# avt3 (Vacuolar amino acid transporter 3), Schizosaccharomyces pombe

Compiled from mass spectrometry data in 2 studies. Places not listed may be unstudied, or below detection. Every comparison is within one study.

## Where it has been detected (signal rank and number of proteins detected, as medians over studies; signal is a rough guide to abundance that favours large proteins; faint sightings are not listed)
  cultured cells [no. 1300 of 3600 (1 study)]

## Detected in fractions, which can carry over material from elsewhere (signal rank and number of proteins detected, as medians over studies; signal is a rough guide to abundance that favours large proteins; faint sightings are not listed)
  cultured cells, culture medium [no. 820 of 2800 (1 study)]

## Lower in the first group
  phosphate starvation for 12 h vs phosphate-replete medium — culture medium of Schizosaccharomyces pombe cells grown in defined synthetic medium for 12 h — 2.2x (n=3)